# RPS26 (40S ribosomal protein S26), Felis catus [A0ABI7ZKG3]

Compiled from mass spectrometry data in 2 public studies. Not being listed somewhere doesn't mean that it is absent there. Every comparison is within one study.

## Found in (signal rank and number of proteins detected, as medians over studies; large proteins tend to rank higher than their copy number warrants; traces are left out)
  connective tissue  rank 220 of 1800 (1 study)
  skeletal muscle  rank 470 of 2100 (1 study)
  renal cortex  rank 1600 of 2600 (1 study)
  renal medulla  rank 1700 of 2400 (1 study)